**CHLRE_13g603225v5 (AAA+ ATPase domain-containing protein) in Chlamydomonas reinhardtii**

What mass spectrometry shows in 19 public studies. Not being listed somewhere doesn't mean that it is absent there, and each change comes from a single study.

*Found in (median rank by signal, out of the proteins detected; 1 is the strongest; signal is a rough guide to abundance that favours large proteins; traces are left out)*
cultured cells: no. 820 of 2600 (17 studies, middle half 600 to 1000)

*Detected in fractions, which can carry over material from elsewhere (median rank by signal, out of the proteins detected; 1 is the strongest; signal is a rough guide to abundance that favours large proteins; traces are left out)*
cilia: no. 300 of 1100 (1 study)

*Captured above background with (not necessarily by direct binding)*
anti-HA pull-downs of plastid ribosomes (uL5c-HA) from Chlamydomonas reinhardtii CC-1690 cells vs anti-HA pull-downs from Chlamydomonas reinhardtii CC-1690 cells without HA-tagged protein | uL5c-HA pull-down vs untagged control, both at 25 °C | 22× (n=3)